# Rattus norvegicus LOC502894 (hypothetical protein LOC502894) [ENSRNOP00000047922]

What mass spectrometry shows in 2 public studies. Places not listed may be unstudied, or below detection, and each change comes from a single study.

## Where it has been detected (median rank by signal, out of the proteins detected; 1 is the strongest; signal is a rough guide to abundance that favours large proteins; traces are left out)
• right ventricle — no. 2800 of 5300 (1 study)
• left ventricle — no. 3000 of 5400 (1 study)
• right atrium — no. 3600 of 5700 (1 study)
• left atrium — no. 3600 of 5600 (1 study)

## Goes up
• thapsigargin 200 nM (24 h) vs untreated, in rat INS-1E insulinoma cells: 1.8-fold (n=2)

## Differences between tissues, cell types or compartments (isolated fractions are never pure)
• right atrium vs right ventricle, in heart tissue of rats: 1.9-fold lower (n=3)